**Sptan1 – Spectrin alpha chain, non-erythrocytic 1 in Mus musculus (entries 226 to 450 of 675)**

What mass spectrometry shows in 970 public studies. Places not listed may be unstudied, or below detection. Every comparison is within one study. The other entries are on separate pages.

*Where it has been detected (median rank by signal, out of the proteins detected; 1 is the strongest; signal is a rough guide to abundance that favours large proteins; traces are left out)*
neural progenitor cells | #220 of 2400 (3 studies, 120 to 620)
blood myeloid cells | #360 of 6000 (1 study)
primary myoblasts | #350 of 5000 (2 studies, 110 to 580)
muscle stem cells | #380 of 5900 (2 studies, 260 to 490)
cortical projection neurons | #190 of 1400 (1 study)
retinal progenitor cells | #340 of 4700 (1 study)
peritoneal macrophages | #420 of 6800 (1 study)
CD8+ T cells | #410 of 6500 (15 studies, middle half 330 to 870)
gonadal white adipose tissue | #170 of 1000 (1 study)
embryonic fibroblasts | #360 of 4800 (26 studies, middle half 54 to 590)
intestinal epithelial cells | #450 of 7300 (1 study)
saliva | #280 of 2700 (1 study)
myeloid-derived suppressor cells | #100 of 340 (1 study)
pancreatic cancer organoids | #390 of 5100 (1 study)
jejunum | #370 of 4500 (4 studies, 19 to 550)
ileum (Mus musculus with Schistosoma mansoni) | #180 of 1100 (1 study)
MutuDC cells | #440 of 6400 (1 study)
Neuro-2a cells | #400 of 5200 (4 studies, 76 to 680)
forearm bone | #440 of 6400 (1 study)
embryonic stem cells | #390 of 4900 (26 studies, middle half 150 to 670)
superior mesenteric artery | #280 of 2400 (1 study)
lymph node fibroblastic reticular cells | #300 of 2800 (1 study)
aortic arch | #260 of 1900 (2 studies, 27 to 480)
Hoxb8 progenitor cells | #410 of 4800 (1 study)
calvarial osteoblasts | #410 of 4800 (1 study)
thymus | #520 of 7800 (3 studies, 510 to 590)
spleen | #480 of 6600 (11 studies, middle half 160 to 650)
pelvis | #460 of 6100 (1 study)
brain interstitial fluid | #140 of 510 (1 study)
preMegE bone marrow progenitors | #400 of 4200 (1 study)
stomach | #550 of 7700 (3 studies, 400 to 640)
mammary xenograft tumor (Homo sapiens with Mus musculus) | #570 of 8100 (1 study)
neuroblastoma tumor | #570 of 8200 (2 studies, 420 to 730)
Hoxb8-derived neutrophils | #410 of 3900 (1 study)
MEF cells | #480 of 5100 (1 study)
triceps brachii muscle | #300 of 2000 (1 study)
3T3-L1 adipocytes | #370 of 3000 (1 study)
pancreatic cancer cells | #580 of 7100 (1 study)
hepatocytes | #440 of 3900 (5 studies, 48 to 590)
CT26 cells | #330 of 2100 (1 study)
Hepa 1-6 cells | #630 of 7800 (1 study)
cone photoreceptors | #250 of 1100 (1 study)
liver | #520 of 4800 (91 studies, middle half 98 to 840)
small intestine epithelium | #500 of 4200 (2 studies, 210 to 780)
muscle-tendon junction | #460 of 3400 (1 study)
aortic root | #390 of 2400 (1 study)
pancreatic islets | #610 of 5700 (6 studies, 50 to 760)
C2C12 myotubes | #500 of 3800 (3 studies, 210 to 1300)
LSK hematopoietic stem and progenitor cells | #320 of 1500 (1 study)
calvaria | #550 of 4600 (1 study)
seminal vesicle | #200 of 560 (1 study)
skeletal muscle | #490 of 3500 (14 studies, middle half 250 to 740)
C2C12 myoblasts | #350 of 1700 (1 study)
femur | #530 of 3700 (2 studies, 380 to 680)
orthotopic ovarian tumor | #270 of 930 (1 study)
natural killer cells | #610 of 4600 (2 studies, 210 to 1000)
plantaris muscle | #160 of 300 (1 study)
renal proximal tubule cells | #410 of 2000 (1 study)
soleus muscle | #590 of 4200 (7 studies, 120 to 830)
alveolar macrophages | #600 of 4000 (1 study)
prostate | #530 of 3100 (2 studies, 460 to 600)
bronchoalveolar lavage fluid | #410 of 1900 (2 studies, 150 to 680)
CGR8 cells | #740 of 6000 (1 study)
pancreatic beta cells | #500 of 2700 (2 studies, 470 to 530)
pancreas | #850 of 7400 (2 studies, 810 to 890)
hematopoietic progenitor cells | #810 of 6600 (1 study)
rod photoreceptors | #330 of 1100 (1 study)
RIL-175 cells | #440 of 1900 (1 study)
primary hepatocytes | #720 of 4900 (2 studies, 220 to 1200)
Pfa1 embryonic fibroblasts | #450 of 1900 (1 study)
morula | #510 of 2400 (4 studies, 420 to 1600)
Renca cells | #320 of 920 (1 study)
extensor digitorum longus muscle | #600 of 3400 (2 studies, 120 to 1100)
rectus femoris muscle | #550 of 2700 (1 study)
inhibitory forebrain neurons | #650 of 3800 (1 study)
pre-B cells | #590 of 3000 (2 studies, 350 to 820)
mammary tumor cells | #570 of 2800 (2 studies, 67 to 1100)
mast cells | #900 of 6600 (1 study)
MC3T3 cells | #240 of 480 (1 study)
tear fluid | #410 of 1300 (2 studies, 390 to 440)
AML12 cells | #740 of 4100 (3 studies, 270 to 1900)
macrophages | #870 of 5500 (2 studies, 750 to 980)
GT1-7 cells | #720 of 3700 (1 study)
blastocyst | #770 of 4200 (5 studies, 180 to 1200)
small cell lung cancer cells | #910 of 5700 (1 study)
skeletal muscle fibers | #460 of 1500 (3 studies, 250 to 750)
bone marrow-derived macrophages | #740 of 3500 (12 studies, middle half 320 to 1600)
sperm | #810 of 4200 (3 studies, 180 to 1500)
bone marrow | #650 of 2600 (5 studies, 53 to 1300)
urine | #460 of 1300 (2 studies, 58 to 870)
marginal zone B cells | #910 of 4900 (1 study)
splenic marginal zone B cells | #910 of 4900 (1 study)
2-cell embryo | #620 of 2200 (1 study)
mini-oocytes | #1000 of 6000 (1 study)
cancer-associated fibroblasts | #990 of 5500 (1 study)
activated T cells | #640 of 2300 (1 study)
round spermatids | #1100 of 6100 (2 studies, 630 to 1500)
C2C12 cells | #1100 of 6100 (2 studies, 620 to 1500)
adult worm (Schistosoma mansoni with Mus musculus) | #490 of 1300 (1 study)
tibialis anterior muscle | #610 of 2000 (3 studies, 230 to 880)
gastrocnemius muscle | #770 of 3100 (6 studies, 160 to 1100)
Hoxb8-derived macrophages | #1000 of 5100 (2 studies, 880 to 1200)
periodontal ligament | #330 of 500 (1 study)
full-grown oocytes | #880 of 3200 (2 studies, 550 to 1200)
spinal cord macrophages | #1400 of 8400 (1 study)
cerebrospinal fluid | #680 of 1800 (3 studies, 190 to 720)
Paneth cells | #1200 of 4600 (1 study)
ascites | #670 of 1500 (2 studies, 660 to 680)
Paneth cells (Mus musculus with Salmonella enterica) | #1200 of 4600 (1 study)
osteoclasts | #1000 of 3400 (1 study)
8-cell embryo | #780 of 1900 (4 studies, 540 to 1700)
leukemia stem cells | #1500 of 6100 (2 studies, 440 to 2500)
immortalized bone marrow-derived macrophages | #1200 of 3900 (4 studies, 610 to 1700)
preCFU-E bone marrow progenitors | #1300 of 4400 (1 study)
microglia | #1500 of 6000 (9 studies, middle half 580 to 1800)
4-cell embryo | #1300 of 3600 (2 studies, 580 to 2000)
cultured microglia | #1800 of 7000 (1 study)
oocytes | #1000 of 2000 (8 studies, middle half 840 to 1900)
kidney (Mus musculus with Mouse kidney parvovirus) | #1000 of 2100 (1 study)
reticulocytes | #1000 of 2000 (1 study)
monocytic MDSCs | #1000 of 1900 (1 study)
RAW264.7 cells | #1700 of 5100 (4 studies, 350 to 3000)
blood plasma | #1200 of 2400 (1 study)
RAW264.7 cells (Mus musculus with Streptococcus suis) | #1300 of 2800 (1 study)
nucleus pulposus | #1600 of 4300 (1 study)
IMG microglial cells | #2300 of 7700 (2 studies, 1600 to 3000)
splenic red pulp macrophages | #2100 of 6400 (1 study)
bone marrow-derived dendritic cells | #1500 of 3200 (1 study)
pancreatic ductal adenocarcinoma xenograft (Homo sapiens with Mus musculus) | #1400 of 2800 (1 study)
cecal contents (microbial community with Mus musculus) | #1200 of 1800 (1 study)
late 2-cell embryo | #2100 of 5200 (2 studies)
γδT17 cells | #2300 of 6100 (1 study)
J774A.1 cells | #1600 of 3200 (2 studies, 61 to 3200)
oocytes and preimplantation embryos | #1600 of 2600 (1 study)
1-cell embryo | #1700 of 2500 (1 study)
late 1-cell embryo | #2600 of 5200 (2 studies, 2600 to 2700)
BMA3.1A7 cells | #2800 of 5500 (1 study)
MII oocytes | #2800 of 5200 (2 studies, 2700 to 2900)
lineage-negative bone marrow cells | #2800 of 4000 (1 study)
BV-2 cells | #3700 of 6100 (2 studies, 3400 to 4000)

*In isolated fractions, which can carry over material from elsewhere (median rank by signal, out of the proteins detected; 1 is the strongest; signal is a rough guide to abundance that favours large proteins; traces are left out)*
brain, synaptoneurosomes | #1 of 4300 (1 study)
hippocampus, FACS-sorted mossy fiber synaptosomes | #1 of 2400 (1 study)
cerebral cortex, synaptic membranes | #1 of 1100 (1 study)
cerebral cortex, synaptoneurosomes | #2 of 5500 (2 studies, 1 to 4)
lung, integral membranes | #2 of 2200 (1 study)
embryonic fibroblasts, chromatin gradient fraction 4 | #2 of 1900 (1 study)
brain, synaptosomes | #2 of 1800 (1 study)
brain, synaptic vesicles | #3 of 3100 (1 study)
forebrain, integral membranes | #3 of 1900 (1 study)
lens, cytoskeleton | #2 of 200 (1 study)
kidney, integral membranes | #6 of 1700 (1 study)
lung, insoluble fraction | #7 of 2000 (1 study)
striatum, crude synaptosomes | #5 of 830 (1 study)
spinal cord, insoluble fraction | #11 of 3800 (1 study)
lung, soluble fraction | #9 of 1900 (1 study)
urinary bladder, integral membranes | #9 of 1800 (1 study)
cerebral cortex, synaptic fraction | #9 of 1700 (1 study)
lens, membranes | #4 of 330 (1 study)
kidney, extracted fraction | #11 of 2300 (1 study)
striatum, synaptosomes | #21 of 7800 (1 study)
striatum synaptosomes, synaptosomes | #13 of 2500 (1 study)
synaptosomes | #14 of 2300 (2 studies, 13 to 15)
pancreas, soluble fraction | #19 of 4000 (1 study)
cerebral cortex, synaptosomes | #28 of 6400 (2 studies, 1 to 54)
embryonic fibroblasts, chromatin gradient fraction 3 | #11 of 990 (1 study)
hippocampus, synaptic membranes | #20 of 2900 (1 study)
spleen, integral membranes | #18 of 2200 (1 study)
placenta, extracellular vesicles | #16 of 1200 (1 study)
brain, RNA-bound proteins (XRNAX) | #13 of 670 (1 study)
brain endothelial cells, extracellular vesicles | #39 of 4900 (1 study)
lung, nuclear extract | #48 of 7400 (1 study)
brain, amyloid plaques | #14 of 610 (1 study)
brain, membranes | #35 of 3700 (4 studies, 4 to 94)
embryonic stem cells, nuclear extract | #34 of 3200 (2 studies, 12 to 55)
hippocampus, plaque penumbra 2 | #13 of 440 (1 study)
hippocampus, cytosol | #59 of 7800 (1 study)
cerebellum, synaptic membranes | #38 of 3000 (1 study)
cortical cultures, culture medium (Mus musculus with Human alphaherpesvirus 1) | #36 of 2600 (1 study)
primary myoblasts, cytoplasm | #44 of 3800 (1 study)
prefrontal cortex, synaptic membranes | #40 of 3100 (1 study)
heart, integral membranes | #26 of 1100 (1 study)
cerebral cortex, cytosol | #72 of 8200 (1 study)
embryonic stem cells, nucleus | #52 of 4200 (3 studies, 30 to 220)
cortical cultures, culture medium | #43 of 2500 (1 study)
hippocampus, synaptosomes | #55 of 3900 (6 studies, 1 to 78)
brain, mitochondria | #46 of 2700 (2 studies, 20 to 72)
splenic dendritic cells, plasma membrane | #33 of 1400 (1 study)
hippocampus, plaque penumbra 1 | #17 of 360 (1 study)
epiblast stem cells, chromatin | #57 of 4000 (1 study)
brain endothelial cells, culture medium | #42 of 2000 (1 study)
cortical neurons, axons | #32 of 1100 (1 study)
astrocytes, culture medium | #56 of 3400 (1 study)
kidney, nuclear extract | #84 of 7200 (1 study)
intestine, integral membranes | #46 of 1900 (1 study)
lung, extracellular vesicles | #54 of 2600 (1 study)
intestinal organoids, mitochondria | #55 of 2700 (1 study)
triceps brachii muscle, soluble fraction | #29 of 720 (1 study)
cerebellar neurons, axons | #38 of 1100 (1 study)
striatum, synaptic membranes | #59 of 2700 (2 studies)
heart, decellularized extracellular matrix | #59 of 2600 (1 study)
heart left ventricle, soluble fraction | #79 of 3800 (1 study)
pancreatic ductal adenocarcinoma cells, integrin adhesion complexes | #27 of 420 (1 study)
early differentiated embryonic stem cells, chromatin | #89 of 4200 (1 study)
SCLC cells, extracellular vesicles | #68 of 2300 (1 study)
retina outer nuclear layer, outer nuclear layer | #81 of 3200 (1 study)
tail tendon, high salt/SDS extract | #50 of 1100 (1 study)
liver, post-nuclear supernatant | #97 of 3800 (1 study)
hippocampus, autophagic vesicles | #72 of 1800 (1 study)
tail tendon, soluble fraction | #86 of 2600 (1 study)
gonadal white adipocytes, culture medium | #140 of 6900 (1 study)
pancreatic cancer cells, culture medium | #92 of 2800 (1 study)
gastrocnemius muscle, soluble fraction | #120 of 4300 (1 study)
embryonic fibroblasts, membranes | #110 of 3700 (1 study)
hippocampus, senile plaques | #29 of 250 (1 study)
brain, nucleus | #100 of 3100 (1 study)
dermal microvascular endothelial cells, extracellular vesicles | #110 of 3300 (1 study)
skeletal muscle, integral membranes | #65 of 1100 (1 study)
C2C12 myotubes, culture medium | #70 of 1200 (1 study)
inferior colliculus, synaptosome-enriched P2 fraction | #140 of 4700 (1 study)
sciatic nerve, myelin | #65 of 1000 (1 study)
primary hepatocytes, culture medium | #110 of 2900 (1 study)
MIN6 cells, culture medium | #74 of 1100 (1 study)
cortical neurons, membranes | #100 of 1900 (1 study)
retina photoreceptor segments, photoreceptor segments | #130 of 3000 (1 study)
4T1 cells, extracellular vesicles | #80 of 1100 (1 study)